== bioB – Biotin biosynthesis bifunctional protein BioAB in Bacteroides thetaiotaomicron ==

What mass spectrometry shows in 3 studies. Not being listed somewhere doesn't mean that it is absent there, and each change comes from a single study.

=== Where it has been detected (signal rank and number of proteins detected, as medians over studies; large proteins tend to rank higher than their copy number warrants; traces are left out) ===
cultured cells (Bacteroides thetaiotaomicron with Agathobacter rectalis): rank 320 of 2000 (1 study)
cultured cells: rank 1100 of 2000 (3 studies, 270 to 1400)

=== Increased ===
yeast protein vs glucose as sole carbon source, in Bacteroides thetaiotaomicron VPI-5482 cultures in minimal medium: 3.1x (n=3)
ppGpp0 in rokA deletion vs rokA deletion alone, in whole cells of Bacteroides thetaiotaomicron VPI-5482: 1.7x (n=5)

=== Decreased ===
egg-white protein vs yeast protein as sole carbon source, in Bacteroides thetaiotaomicron VPI-5482 cultures in minimal medium: 2.4x (n=4)